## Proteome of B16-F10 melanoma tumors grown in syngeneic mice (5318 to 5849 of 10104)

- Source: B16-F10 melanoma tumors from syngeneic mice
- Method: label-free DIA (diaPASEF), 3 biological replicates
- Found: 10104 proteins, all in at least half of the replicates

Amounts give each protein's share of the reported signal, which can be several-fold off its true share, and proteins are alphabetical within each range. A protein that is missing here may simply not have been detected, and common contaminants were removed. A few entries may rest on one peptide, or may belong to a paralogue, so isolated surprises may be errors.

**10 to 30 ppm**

| Gene | Name |
| --- | --- |
| Ablim3 | Actin-binding LIM protein 3 |
| Adamts1 | A disintegrin and metalloproteinase with thrombospondin motifs 1 |
| Adprs | ADP-ribosylhydrolase ARH3 |
| Agtrap | Type-1 angiotensin II receptor-associated protein |
| Akap9 | A-kinase anchor protein 9 |
| Aldh1b1 | Aldehyde dehydrogenase X, mitochondrial |
| Ampd3 | AMP deaminase 3 |
| Ankzf1 | tRNA endonuclease ANKZF1 |
| Apoc4 | Apolipoprotein C-IV |
| Apod | Apolipoprotein D |
| Arhgap35 | Rho GTPase-activating protein 35 |
| Arhgef10 | Rho guanine nucleotide exchange factor 10 |
| Ark2n | Protein ARK2N |
| Armc6 | Armadillo repeat-containing protein 6 |
| Armcx3 | Armadillo repeat-containing X-linked protein 3 |
| Atf7ip | Activating transcription factor 7-interacting protein 1 |
| B3galt6 | Beta-1,3-galactosyltransferase 6 |
| Bacc1 | BPTF-associated chromatin complex component 1 |
| Birc5 | Baculoviral IAP repeat-containing protein 5 |
| Blm | RecQ-like DNA helicase BLM |
| Bloc1s4 | Biogenesis of lysosome-related organelles complex 1 subunit 4 |
| Bnip3l | BCL2/adenovirus E1B 19 kDa protein-interacting protein 3-like |
| Brat1 | Integrator complex assembly factor BRAT1 |
| Brd3 | Bromodomain-containing protein 3 |
| Brd8 | Bromodomain-containing protein 8 |
| Brpf3 | Bromodomain and PHD finger-containing protein 3 |
| Bscl2 | Seipin |
| C1qtnf6 | Complement C1q tumor necrosis factor-related protein 6 |
| C8g | Complement component C8 gamma chain |
| Cacfd1 | Calcium channel flower homolog |
| Cadm4 | Cell adhesion molecule 4 |
| Camk1d | Calcium/calmodulin-dependent protein kinase type 1D |
| Camk2a | Calcium/calmodulin-dependent protein kinase type II subunit alpha |
| Cavin2 | Caveolae-associated protein 2 |
| Cavin3 | Caveolae-associated protein 3 |
| Cbl | E3 ubiquitin-protein ligase CBL |
| Cbr3 | Carbonyl reductase [NADPH] 3 |
| Ccdc137 | Coiled-coil domain-containing protein 137 |
| Cd200 | OX-2 membrane glycoprotein |
| Cd34 | Hematopoietic progenitor cell antigen CD34 |
| Cd74 | H-2 class II histocompatibility antigen gamma chain |
| Cdc26 | Anaphase-promoting complex subunit CDC26 |
| Cdh5 | Cadherin-5 |
| Cdk5rap1 | Mitochondrial tRNA methylthiotransferase CDK5RAP1 |
| Cdr2l | Cerebellar degeneration-related protein 2-like |
| Cenpk | Centromere protein K |
| Cgnl1 | Cingulin-like protein 1 |
| Chchd1 | Small ribosomal subunit protein mS37 |
| Chd1 | Chromodomain-helicase-DNA-binding protein 1 |
| Chd6 | Chromodomain-helicase-DNA-binding protein 6 |
| Chm | Rab proteins geranylgeranyltransferase component A 1 |
| Chmp7 | Charged multivesicular body protein 7 |
| Cit | Citron Rho-interacting kinase |
| Clasrp | CLK4-associating serine/arginine rich protein |
| Clcn5 | H(+)/Cl(-) exchange transporter 5 |
| Coa8 | Cytochrome c oxidase assembly factor 8 |
| Cog1 | Conserved oligomeric Golgi complex subunit 1 |
| Cog8 | Conserved oligomeric Golgi complex subunit 8 |
| Commd1 | COMM domain-containing protein 1 |
| Commd9 | COMM domain-containing protein 9 |
| Cpn2 | Carboxypeptidase N subunit 2 |
| Cpped1 | Serine/threonine-protein phosphatase CPPED1 |
| Crbn | Protein cereblon |
| Csnk1e | Casein kinase I isoform epsilon |
| Ctu2 | Cytoplasmic tRNA 2-thiolation protein 2 |
| Cuedc2 | CUE domain-containing protein 2 |
| Cxxc1 | CXXC-type zinc finger protein 1 |
| Cyba | Cytochrome b-245 light chain |
| Cyfip2 | Cytoplasmic FMR1-interacting protein 2 |
| Cyp2d11 | Cytochrome P450 2D11 |
| Dalrd3 | DALR anticodon-binding domain-containing protein 3 |
| Dcxr | L-xylulose reductase |
| Dennd2a | DENN domain-containing protein 2A |
| Deup1 | Deuterosome assembly protein 1 |
| Dkk3 | Dickkopf-related protein 3 |
| Dnajc30 | DnaJ homolog subfamily C member 30, mitochondrial |
| Dnm1 | Dynamin-1 |
| Dnttip1 | Deoxynucleotidyltransferase terminal-interacting protein 1 |
| Dnttip2 | Deoxynucleotidyltransferase terminal-interacting protein 2 |
| Dohh | Deoxyhypusine hydroxylase |
| Dph2 | 2-(3-amino-3-carboxypropyl)histidine synthase subunit 2 |
| Dpp8 | Dipeptidyl peptidase 8 |
| DSCC1 | Sister chromatid cohesion protein DCC1 |
| Dtx3l | E3 ubiquitin-protein ligase DTX3L |
| Dync2li1 | Cytoplasmic dynein 2 light intermediate chain 1 |
| Edem2 | ER degradation-enhancing alpha-mannosidase-like protein 2 |
| Eef2k | Eukaryotic elongation factor 2 kinase |
| Efcab14 | EF-hand calcium-binding domain-containing protein 14 |
| Egfr | Epidermal growth factor receptor |
| Ehbp1l1 | EH domain-binding protein 1-like protein 1 |
| Elmo1 | Engulfment and cell motility protein 1 |
| Emsy | BRCA2-interacting transcriptional repressor EMSY |
| Engase | Cytosolic endo-beta-N-acetylglucosaminidase |
| Enpp7 | Ectonucleotide pyrophosphatase/phosphodiesterase family member 7 |
| Ephb4 | Ephrin type-B receptor 4 |
| Ercc2 | General transcription and DNA repair factor IIH helicase subunit XPD |
| Erf | ETS domain-containing transcription factor ERF |
| Etv6 | Transcription factor ETV6 |
| Fam76b | Protein FAM76B |
| Fastkd5 | FAST kinase domain-containing protein 5, mitochondrial |
| Fktn | Ribitol-5-phosphate transferase FKTN |
| Fuom | Fucose mutarotase |
| Gabarap | Gamma-aminobutyric acid receptor-associated protein |
| Gale | UDP-glucose 4-epimerase |
| Gas7 | Growth arrest-specific protein 7 |
| Gbp7 | Guanylate-binding protein 7 |
| Gemin2 | Gem-associated protein 2 |
| Gimap4 | GTPase IMAP family member 4 |
| Glce | D-glucuronyl C5-epimerase |
| Glrx | Glutaredoxin-1 |
| Gmfb | Glia maturation factor beta |
| Gna14 | Guanine nucleotide-binding protein subunit alpha-14 |
| Golga4 | Golgin subfamily A member 4 |
| Gpatch8 | G patch domain-containing protein 8 |
| Gpr37 | Prosaposin receptor GPR37 |
| Gsdmd | Gasdermin-D |
| Gsta2 | Glutathione S-transferase A2 |
| Gtf2h3 | General transcription factor IIH subunit 3 |
| Gtpbp10 | GTP-binding protein 10 |
| H2bc21 | Histone H2B type 2-E |
| Haus1 | HAUS augmin-like complex subunit 1 |
| Haus8 | HAUS augmin-like complex subunit 8 |
| Heatr5b | HEAT repeat-containing protein 5B |
| Helb | DNA helicase B |
| Herpud1 | Homocysteine-responsive endoplasmic reticulum-resident ubiquitin-like domain member 1 protein |
| Hexim2 | Protein HEXIM2 |
| Hikeshi | Protein Hikeshi |
| Hip1r | Huntingtin-interacting protein 1-related protein |
| Hipk2 | Homeodomain-interacting protein kinase 2 |
| Hps6 | BLOC-2 complex member HPS6 |
| Hs3st2 | Heparan sulfate glucosamine 3-O-sulfotransferase 2 |
| Hspa1l | Heat shock 70 kDa protein 1-like |
| Hspb1 | Heat shock protein beta-1 |
| Ifi204 | Interferon-activable protein 204 |
| Ifit1 | Antiviral innate immune response effector IFIT1 |
| Ifitm3 | Interferon-induced transmembrane protein 3 |
| Igfbp7 | Insulin-like growth factor-binding protein 7 |
| Ighv1-62-3/Ighv1-72 | Ig heavy chain V region 1-62-3 |
| Igkv6-17 | Immunoglobulin kappa chain variable 6-17 |
| Il17re | Interleukin-17 receptor E |
| Impdh1 | Inosine-5'-monophosphate dehydrogenase 1 |
| Inpp5b | Type II inositol 1,4,5-trisphosphate 5-phosphatase |
| Inppl1 | Phosphatidylinositol 3,4,5-trisphosphate 5-phosphatase 2 |
| Ints12 | Integrator complex subunit 12 |
| Ip6k1 | Inositol hexakisphosphate kinase 1 |
| Ipo13 | Importin-13 |
| Itprip | Inositol 1,4,5-trisphosphate receptor-interacting protein |
| Jmy | Junction-mediating and -regulatory protein |
| Kcnab2 | Voltage-gated potassium channel subunit beta-2 |
| Kctd5 | BTB/POZ domain-containing protein KCTD5 |
| Kdm3a | Lysine-specific demethylase 3A |
| Kdm3b | Lysine-specific demethylase 3B |
| Kdm4a | Lysine-specific demethylase 4A |
| Kdm5c | Lysine-specific demethylase 5C |
| Kel | Kell blood group glycoprotein homolog |
| Kif22 | Kinesin-like protein KIF22 |
| Kif23 | Kinesin-like protein KIF23 |
| Krt7 | Keratin, type II cytoskeletal 7 |
| Lama3 | Laminin subunit alpha-3 |
| Laptm4b | Lysosomal-associated transmembrane protein 4B |
| Limch1 | LIM and calponin homology domains-containing protein 1 |
| Lpcat4 | Lysophospholipid acyltransferase LPCAT4 |
| Lpgat1 | Acyl-CoA:lysophosphatidylglycerol acyltransferase 1 |
| Lrrc1 | Leucine-rich repeat-containing protein 1 |
| Lrrc7 | Leucine-rich repeat-containing protein 7 |
| Lrrc8b | Volume-regulated anion channel subunit LRRC8B |
| Lrrn4cl | LRRN4 C-terminal-like protein |
| Ly96 | Lymphocyte antigen 96 |
| Lyz2 | Lysozyme C-2 |
| Maco1 | Macoilin |
| Macrod1 | ADP-ribose glycohydrolase MACROD1 |
| Mad2l1bp | MAD2L1-binding protein |
| Mbtps1 | Membrane-bound transcription factor site-1 protease |
| Mcl1 | Induced myeloid leukemia cell differentiation protein Mcl-1 homolog |
| Med13l | Mediator of RNA polymerase II transcription subunit 13-like |
| Med24 | Mediator of RNA polymerase II transcription subunit 24 |
| Med25 | Mediator of RNA polymerase II transcription subunit 25 |
| Med27 | Mediator of RNA polymerase II transcription subunit 27 |
| Med7 | Mediator of RNA polymerase II transcription subunit 7 |
| Mepce | 7SK snRNA methylphosphate capping enzyme |
| Mettl17 | Ribosome assembly protein METTL17, mitochondrial |
| Mkrn1 | E3 ubiquitin-protein ligase makorin-1 |
| Mphosph6 | M-phase phosphoprotein 6 |
| Mphosph8 | M-phase phosphoprotein 8 |
| Mrc2 | C-type mannose receptor 2 |
| Mrm3 | rRNA methyltransferase 3, mitochondrial |
| Mrpl34 | Large ribosomal subunit protein bL34m |
| Mrpl54 | Large ribosomal subunit protein mL54 |
| Mtmr10 | Myotubularin-related protein 10 |
| Mtnd4l | NADH-ubiquinone oxidoreductase chain 4L |
| Mul1 | Mitochondrial ubiquitin ligase activator of NFKB 1 |
| Mylk | Myosin light chain kinase, smooth muscle |
| Myo10 | Unconventional myosin-X |
| Myo1a | Unconventional myosin-Ia |
| Myo1g | Unconventional myosin-Ig |
| Naa20 | N-alpha-acetyltransferase 20 |
| Nadk | NAD kinase |
| Nav1 | Neuron navigator 1 |
| Ncaph2 | Condensin-2 complex subunit H2 |
| Ncdn | Neurochondrin |
| Nck2 | Cytoplasmic protein NCK2 |
| Nde1 | Nuclear distribution protein nudE homolog 1 |
| Ndrg2 | Protein NDRG2 |
| Ndufa4l2 | NADH dehydrogenase [ubiquinone] 1 alpha subcomplex subunit 4-like 2 |
| Nelfe | Negative elongation factor E |
| Neo1 | Neogenin |
| Nfia | Nuclear factor 1 A-type |
| Nfkb1 | Nuclear factor NF-kappa-B p105 subunit |
| Ngly1 | Peptide-N(4)-(N-acetyl-beta-glucosaminyl)asparagine amidase |
| Nipa1 | Magnesium transporter NIPA1 |
| Nom1 | Nucleolar MIF4G domain-containing protein 1 |
| Nt5dc1 | 5'-nucleotidase domain-containing protein 1 |
| Nudt16 | U8 snoRNA-decapping enzyme |
| Nudt2 | Bis(5'-nucleosyl)-tetraphosphatase [asymmetrical] |
| Nutf2 | Nuclear transport factor 2 |
| Orc1 | Origin recognition complex subunit 1 |
| Osbpl5 | Oxysterol-binding protein-related protein 5 |
| Otud6b | Deubiquitinase OTUD6B |
| Oxnad1 | Oxidoreductase NAD-binding domain-containing protein 1 |
| P01648 | Ig kappa chain V-V region HP 91A3 |
| Paox | Peroxisomal N(1)-acetyl-spermine/spermidine oxidase |
| Papss2 | Bifunctional 3'-phosphoadenosine 5'-phosphosulfate synthase 2 |
| Parp12 | Protein mono-ADP-ribosyltransferase PARP12 |
| Parp3 | Protein mono-ADP-ribosyltransferase PARP3 |
| Pars2 | Probable proline--tRNA ligase, mitochondrial |
| Patl1 | Protein PAT1 homolog 1 |
| Pcmtd2 | Protein-L-isoaspartate O-methyltransferase domain-containing protein 2 |
| Pdcd4 | Programmed cell death protein 4 |
| Pdpk1 | 3-phosphoinositide-dependent protein kinase 1 |
| Peak1 | Inactive tyrosine-protein kinase PEAK1 |
| Pex11g | Peroxisomal membrane protein 11C |
| Pgpep1 | Pyroglutamyl-peptidase 1 |
| Phkb | Phosphorylase b kinase regulatory subunit beta |
| Pigh | Phosphatidylinositol N-acetylglucosaminyltransferase subunit H |
| Pik3ca | Phosphatidylinositol 4,5-bisphosphate 3-kinase catalytic subunit alpha isoform |
| Pip5k1c | Phosphatidylinositol 4-phosphate 5-kinase type-1 gamma |
| Pkd2 | Polycystin-2 |
| Plcg2 | 1-phosphatidylinositol 4,5-bisphosphate phosphodiesterase gamma-2 |
| Pol | Retrovirus-related Pol polyprotein |
| Polr3c | DNA-directed RNA polymerase III subunit RPC3 |
| Polr3e | DNA-directed RNA polymerase III subunit RPC5 |
| Polrmt | DNA-directed RNA polymerase, mitochondrial |
| Ppfia3 | Liprin-alpha-3 |
| Ppil2 | RING-type E3 ubiquitin-protein ligase PPIL2 |
| Ppm1h | Protein phosphatase 1H |
| Ppp4r3b | Serine/threonine-protein phosphatase 4 regulatory subunit 3B |
| Prelid1 | PRELI domain-containing protein 1, mitochondrial |
| Prorsd1 | Prolyl-tRNA synthetase associated domain-containing protein 1 |
| Prr11 | Proline-rich protein 11 |
| Prrc1 | Protein PRRC1 |
| Psen2 | Presenilin-2 |
| Ptgs1 | Prostaglandin G/H synthase 1 |
| Ptprs | Receptor-type tyrosine-protein phosphatase S |
| Pus10 | tRNA pseudouridine synthase Pus10 |
| Q3U6N9 | UPF0488 protein C8orf33 homolog |
| Q8C0X8 | Sperm motility kinase X |
| Q9CRC3 | UPF0235 protein C15orf40 homolog |
| Q9CYI0 | Protein Njmu-R1 |
| Rab2b | Ras-related protein Rab-2B |
| Rabgef1 | Rab5 GDP/GTP exchange factor |
| Rapgef2 | Rap guanine nucleotide exchange factor 2 |
| Rbfa | Putative ribosome-binding factor A, mitochondrial |
| Rbm33 | RNA-binding protein 33 |
| Rbp4 | Retinol-binding protein 4 |
| Relch | RAB11-binding protein RELCH |
| Rfk | Riboflavin kinase |
| Rfwd3 | E3 ubiquitin-protein ligase RFWD3 |
| Rictor | Rapamycin-insensitive companion of mTOR |
| Rin3 | Ras and Rab interactor 3 |
| Riok3 | Serine/threonine-protein kinase RIO3 |
| Rnaseh2b | Ribonuclease H2 subunit B |
| Rogdi | Protein rogdi homolog |
| Rrm2b | Ribonucleoside-diphosphate reductase subunit M2 B |
| Rrp7a | Ribosomal RNA-processing protein 7 homolog A |
| Rsrc2 | Arginine/serine-rich coiled-coil protein 2 |
| S100a4 | Protein S100-A4 |
| Samd9l | Sterile alpha motif domain-containing protein 9-like |
| Sde2 | Splicing regulator SDE2 |
| Sema3b | Semaphorin-3B |
| Serpind1 | Heparin cofactor 2 |
| Setd2 | Histone-lysine N-methyltransferase SETD2 |
| Sgf29 | SAGA-associated factor 29 |
| Shc3 | SHC-transforming protein 3 |
| Shcbp1 | SHC SH2 domain-binding protein 1 |
| Sik2 | Serine/threonine-protein kinase SIK2 |
| Sirt5 | NAD-dependent protein deacylase sirtuin-5, mitochondrial |
| Skt | Sickle tail protein |
| Slc10a7 | Sodium/bile acid cotransporter 7 |
| Slc25a30 | Kidney mitochondrial carrier protein 1 |
| Slc2a5 | Solute carrier family 2, facilitated glucose transporter member 5 |
| Slc2a8 | Solute carrier family 2, facilitated glucose transporter member 8 |
| Slc36a1 | Proton-coupled amino acid transporter 1 |
| Slc4a10 | Sodium-driven chloride bicarbonate exchanger |
| Slc5a3 | Sodium/myo-inositol cotransporter |
| Slc7a6os | Probable RNA polymerase II nuclear localization protein SLC7A6OS |
| Slc9a9 | Sodium/hydrogen exchanger 9 |
| Slit2 | Slit homolog 2 protein |
| Smg6 | Telomerase-binding protein EST1A |
| Smg9 | Nonsense-mediated mRNA decay factor SMG9 |
| Smim7 | Small integral membrane protein 7 |
| Snip1 | Smad nuclear-interacting protein 1 |
| Snx25 | Sorting nexin-25 |
| Snx30 | Sorting nexin-30 |
| Spry2 | Protein sprouty homolog 2 |
| St3gal2 | CMP-N-acetylneuraminate-beta-galactosamide-alpha-2,3-sialyltransferase 2 |
| Stard3 | StAR-related lipid transfer protein 3 |
| Stat2 | Signal transducer and activator of transcription 2 |
| Stk25 | Serine/threonine-protein kinase 25 |
| Stx3 | Syntaxin-3 |
| Synj1 | Synaptojanin-1 |
| Taf2 | Transcription initiation factor TFIID subunit 2 |
| Taf5l | TAF5-like RNA polymerase II p300/CBP-associated factor-associated factor 65 kDa subunit 5L |
| Taf6 | Transcription initiation factor TFIID subunit 6 |
| Tagln3 | Transgelin-3 |
| Tanc1 | Protein TANC1 |
| Tatdn1 | Deoxyribonuclease TATDN1 |
| Tbc1d1 | TBC1 domain family member 1 |
| Tbc1d23 | TBC1 domain family member 23 |
| Tbce | Tubulin-specific chaperone E |
| Tdp1 | Tyrosyl-DNA phosphodiesterase 1 |
| Ten1 | CST complex subunit TEN1 |
| Terf2 | Telomeric repeat-binding factor 2 |
| Tex30 | Testis-expressed protein 30 |
| Timp2 | Metalloproteinase inhibitor 2 |
| Tmem106a | Transmembrane protein 106A |
| Tmem129 | E3 ubiquitin-protein ligase TM129 |
| Tmem176a | Transmembrane protein 176A |
| Tmem222 | Transmembrane protein 222 |
| Tmem41a | Transmembrane protein 41A |
| Tmem68 | DGAT1/2-independent enzyme synthesizing storage lipids |
| Tmem69 | Transmembrane protein 69 |
| Tom1l1 | TOM1-like protein 1 |
| Tpcn2 | Two pore channel protein 2 |
| Trarg1 | Trafficking regulator of GLUT4 1 |
| Trmt1l | tRNA (guanine(27)-N(2))-dimethyltransferase |
| Tspan33 | Tetraspanin-33 |
| Tstd3 | Thiosulfate sulfurtransferase/rhodanese-like domain-containing protein 3 |
| Ttc17 | Tetratricopeptide repeat protein 17 |
| Ttc27 | Tetratricopeptide repeat protein 27 |
| Tyk2 | Non-receptor tyrosine-protein kinase TYK2 |
| Tysnd1 | Peroxisomal leader peptide-processing protease |
| Ube2a | Ubiquitin-conjugating enzyme E2 A |
| Ube2j2 | Ubiquitin-conjugating enzyme E2 J2 |
| Ube2s | Ubiquitin-conjugating enzyme E2 S |
| Ubxn8 | UBX domain-containing protein 8 |
| Uevld | Ubiquitin-conjugating enzyme E2 variant 3 |
| Upp2 | Uridine phosphorylase 2 |
| Uqcc4 | Ubiquinol-cytochrome c reductase complex assembly factor 4 |
| Usp30 | Ubiquitin carboxyl-terminal hydrolase 30 |
| Uvrag | UV radiation resistance-associated protein |
| Vangl1 | Vang-like protein 1 |
| Vipas39 | Spermatogenesis-defective protein 39 homolog |
| Vps33b | Vacuolar protein sorting-associated protein 33B |
| Vps72 | Vacuolar protein sorting-associated protein 72 homolog |
| Vwf | von Willebrand factor |
| Wasf1 | Actin-binding protein WASF1 |
| Wdfy2 | WD repeat and FYVE domain-containing protein 2 |
| Wdr45 | WD repeat domain phosphoinositide-interacting protein 4 |
| Wdr59 | GATOR2 complex protein WDR59 |
| Wipi1 | WD repeat domain phosphoinositide-interacting protein 1 |
| Xpo6 | Exportin-6 |
| Yrdc | Threonylcarbamoyl-AMP synthase |
| Zbtb8os | Protein archease |
| Zc3h4 | Zinc finger CCCH domain-containing protein 4 |
| Zdhhc3 | Palmitoyltransferase ZDHHC3 |
| Zeb2 | Zinc finger E-box-binding homeobox 2 |
| Zer1 | Protein zer-1 homolog |
| Zmym2 | Zinc finger MYM-type protein 2 |
| Znf385a | Zinc finger protein 385A |
| Znhit2 | Zinc finger HIT domain-containing protein 2 |

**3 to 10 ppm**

| Gene name | Protein name |
| --- | --- |
| Aar2 | Protein AAR2 homolog |
| Abhd18 | Protein ABHD18 |
| Acss2 | Acetyl-coenzyme A synthetase, cytoplasmic |
| Adcy3 | Adenylate cyclase type 3 |
| Adipor1 | Adiponectin receptor protein 1 |
| Angel2 | Protein angel homolog 2 |
| Ank2 | Ankyrin-2 |
| Antxr1 | Anthrax toxin receptor 1 |
| Arhgap8 | Rho GTPase-activating protein 8 |
| Arl2bp | ADP-ribosylation factor-like protein 2-binding protein |
| Arsa | Arylsulfatase A |
| Asap1 | Arf-GAP with SH3 domain, ANK repeat and PH domain-containing protein 1 |
| Aurkaip1 | Small ribosomal subunit protein mS38 |
| B9d1 | B9 domain-containing protein 1 |
| Bmpr2 | Bone morphogenetic protein receptor type-2 |
| C1qc | Complement C1q subcomponent subunit C |
| C1s1 | Complement C1s-1 subcomponent |
| Carnmt1 | Carnosine N-methyltransferase |
| Ccm2 | Cerebral cavernous malformations protein 2 homolog |
| Cdkn2aipnl | CDKN2AIP N-terminal-like protein |
| Cep128 | Centrosomal protein of 128 kDa |
| Chd8 | Chromodomain-helicase-DNA-binding protein 8 |
| Chek2 | Serine/threonine-protein kinase Chk2 |
| Clk2 | Dual specificity protein kinase CLK2 |
| Ctbs | Di-N-acetylchitobiase |
| Cwc25 | Pre-mRNA-splicing factor CWC25 homolog |
| Cyth2 | Cytohesin-2 |
| Dapk3 | Death-associated protein kinase 3 |
| Def6 | Differentially expressed in FDCP 6 |
| Dipk1b | Divergent protein kinase domain 1B |
| Dnajb14 | DnaJ homolog subfamily B member 14 |
| Dnajb2 | DnaJ homolog subfamily B member 2 |
| Dnajc14 | DnaJ homolog subfamily C member 14 |
| Dpt | Dermatopontin |
| Elovl1 | Very long chain fatty acid elongase 1 |
| Ep300 | Histone acetyltransferase p300 |
| Epb41l5 | Band 4.1-like protein 5 |
| Eri3 | ERI1 exoribonuclease 3 |
| Ermap | Erythroid membrane-associated protein |
| Ero1b | ERO1-like protein beta |
| Evc2 | Limbin |
| Exoc5 | Exocyst complex component 5 |
| Exoc6b | Exocyst complex component 6B |
| Exosc5 | Exosome complex component RRP46 |
| Ext1 | Exostosin-1 |
| F8a1 | 40-kDa huntingtin-associated protein |
| Fam120c | Constitutive coactivator of PPAR-gamma-like protein 2 |
| Fam83h | Protein FAM83H |
| Fbn2 | Fibrillin-2 |
| Gbp2 | Guanylate-binding protein 2 |
| Glrx2 | Glutaredoxin-2, mitochondrial |
| Gnl3l | Guanine nucleotide-binding protein-like 3-like protein |
| Gp5 | Platelet glycoprotein V |
| Gpat3 | Glycerol-3-phosphate acyltransferase 3 |
| Gstp2 | Glutathione S-transferase P 2 |
| Gtf2ird2 | General transcription factor II-I repeat domain-containing protein 2 |
| Hdac3 | Histone deacetylase 3 |
| Heatr5a | HEAT repeat-containing protein 5A |
| Hmgcs2 | Hydroxymethylglutaryl-CoA synthase, mitochondrial |
| Icam1 | Intercellular adhesion molecule 1 |
| Ifrd1 | Interferon-related developmental regulator 1 |
| Jpt2 | Jupiter microtubule associated homolog 2 |
| Kat6b | Histone acetyltransferase KAT6B |
| Kbtbd11 | Kelch repeat and BTB domain-containing protein 11 |
| Kiaa1549 | UPF0606 protein KIAA1549 |
| Kifap3 | Kinesin-associated protein 3 |
| Kin | DNA/RNA-binding protein KIN17 |
| Large1 | Xylosyl- and glucuronyltransferase LARGE1 |
| Leprotl1 | Leptin receptor overlapping transcript-like 1 |
| Lgalsl | Galectin-related protein |
| Lhfpl6 | LHFPL tetraspan subfamily member 6 protein |
| Lig4 | DNA ligase 4 |
| Lpin1 | Phosphatidate phosphatase LPIN1 |
| Lrp1b | Low-density lipoprotein receptor-related protein 1B |
| Lsm10 | U7 snRNA-associated Sm-like protein LSm10 |
| Lsm11 | U7 snRNA-associated Sm-like protein LSm11 |
| Mbl1 | Mannose-binding protein A |
| Mdm2 | E3 ubiquitin-protein ligase Mdm2 |
| Melk | Maternal embryonic leucine zipper kinase |
| Mier1 | Mesoderm induction early response protein 1 |
| Mis18bp1 | Mis18-binding protein 1 |
| Mmp3 | Stromelysin-1 |
| Mnat1 | CDK-activating kinase assembly factor MAT1 |
| Mon1b | Vacuolar fusion protein MON1 homolog B |
| Mpo | Myeloperoxidase |
| Mt2 | Metallothionein-2 |
| Mthfs | 5-formyltetrahydrofolate cyclo-ligase |
| Mtmr6 | Phosphatidylinositol-3,5-bisphosphate 3-phosphatase MTMR6 |
| Mup18/Mup6/Mup11 | Major urinary protein 18 |
| Naa40 | N-alpha-acetyltransferase 40 |
| Nfx1 | Transcriptional repressor NF-X1 |
| Nipbl | Nipped-B-like protein |
| Nxn | Nucleoredoxin |
| Nxt1 | NTF2-related export protein 1 |
| Orc2 | Origin recognition complex subunit 2 |
| P03976 | Ig kappa chain V-II region 17S29.1 |
| P2ry10 | Putative P2Y purinoceptor 10 |
| Pafah2 | Platelet-activating factor acetylhydrolase 2, cytoplasmic |
| Palm3 | Paralemmin-3 |
| Pctp | Phosphatidylcholine transfer protein |
| Pdcl | Phosducin-like protein |
| Pdpr | Pyruvate dehydrogenase phosphatase regulatory subunit, mitochondrial |
| Pea15 | Astrocytic phosphoprotein PEA-15 |
| Pex2 | Peroxisome biogenesis factor 2 |
| Plbd1 | Phospholipase B-like 1 |
| Pomp | Proteasome maturation protein |
| Ppp1r13l | RelA-associated inhibitor |
| Prss12 | Neurotrypsin |
| Psme3ip1 | PSME3-interacting protein |
| Pten | Phosphatidylinositol 3,4,5-trisphosphate 3-phosphatase and dual-specificity protein phosphatase PTEN |
| Qtrt2 | Queuine tRNA-ribosyltransferase accessory subunit 2 |
| Racgap1 | Rac GTPase-activating protein 1 |
| Rasal3 | RAS protein activator like-3 |
| Rasip1 | Ras-interacting protein 1 |
| Riok1 | Serine/threonine-protein kinase RIO1 |
| Rnf157 | E3 ubiquitin ligase Rnf157 |
| Rpp14 | Ribonuclease P protein subunit p14 |
| S1pr2 | Sphingosine 1-phosphate receptor 2 |
| Scarf2 | Scavenger receptor class F member 2 |
| Sdk1 | Protein sidekick-1 |
| Setdb1 | Histone-lysine N-methyltransferase SETDB1 |
| Sin3b | Paired amphipathic helix protein Sin3b |
| Slc22a21/Slc22a5 | Solute carrier family 22 member 21 |
| Slc25a15 | Mitochondrial ornithine transporter 1 |
| Slc43a3 | Equilibrative nucleobase transporter 1 |
| Slc52a2 | Solute carrier family 52, riboflavin transporter, member 2 |
| Snx18 | Sorting nexin-18 |
| Sppl3 | Signal peptide peptidase-like 3 |
| Srgap1 | SLIT-ROBO Rho GTPase-activating protein 1 |
| St3gal5 | Lactosylceramide alpha-2,3-sialyltransferase |
| St7 | Suppressor of tumorigenicity 7 protein |
| Steep1 | STING ER exit protein |
| Sv2a | Synaptic vesicle glycoprotein 2A |
| Tacc3 | Transforming acidic coiled-coil-containing protein 3 |
| Taf1 | Transcription initiation factor TFIID subunit 1 |
| Tbc1d10b | TBC1 domain family member 10B |
| Tbcel | Tubulin-specific chaperone cofactor E-like protein |
| Tdrd6 | Tudor domain-containing protein 6 |
| Tgtp2/Tgtp1 | T-cell-specific guanine nucleotide triphosphate-binding protein 2 |
| Thbs3 | Thrombospondin-3 |
| Tkfc | Triokinase/FMN cyclase |
| Tmem128 | Transmembrane protein 128 |
| Tmem186 | Transmembrane protein 186 |
| Tmem67 | Meckelin |
| Topors | E3 ubiquitin-protein ligase Topors |
| Tox4 | TOX high mobility group box family member 4 |
| Traf2 | TNF receptor-associated factor 2 |
| Trim27 | Zinc finger protein RFP |
| Trim41 | E3 ubiquitin-protein ligase TRIM41 |
| Tti1 | TELO2-interacting protein 1 homolog |
| Ttyh3 | Protein tweety homolog 3 |
| Txndc16 | Thioredoxin domain-containing protein 16 |
| Ubr7 | Putative E3 ubiquitin-protein ligase UBR7 |
| Uchl1 | Ubiquitin carboxyl-terminal hydrolase isozyme L1 |
| Usp34 | Ubiquitin carboxyl-terminal hydrolase 34 |
| Usp36 | Ubiquitin carboxyl-terminal hydrolase 36 |
| Usp48 | Ubiquitin carboxyl-terminal hydrolase 48 |
| Xrcc4 | DNA repair protein XRCC4 |
| Yif1a | Protein YIF1A |
| Zbed6 | Zinc finger BED domain-containing protein 6 |
| Znf239 | Zinc finger protein 239 |
| Znf830 | Zinc finger protein 830 |